# Collagen alpha-1(IV) chain isoform X2 (LOC725926), Apis mellifera [A0A7M7FZJ9]

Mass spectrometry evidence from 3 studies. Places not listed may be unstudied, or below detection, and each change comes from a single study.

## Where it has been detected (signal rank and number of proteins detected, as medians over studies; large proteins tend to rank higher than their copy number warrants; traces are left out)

venom  #240 of 380 (1 study)
whole body  #770 of 1700 (1 study)
sperm  #2300 of 3400 (1 study)